== Caenorhabditis elegans ANK_REP_REGION domain-containing protein (T07C4.3) ==

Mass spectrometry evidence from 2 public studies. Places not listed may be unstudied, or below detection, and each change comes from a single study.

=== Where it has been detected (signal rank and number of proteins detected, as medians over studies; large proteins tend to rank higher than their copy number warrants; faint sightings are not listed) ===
- gonad [rank 570 of 2500 (1 study)]
- whole animal [rank 1100 of 6000 (1 study)]

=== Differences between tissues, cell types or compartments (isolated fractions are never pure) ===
- Caenorhabditis elegans | gonad vs intestine, single-worm tissue | 15-fold higher (n=6)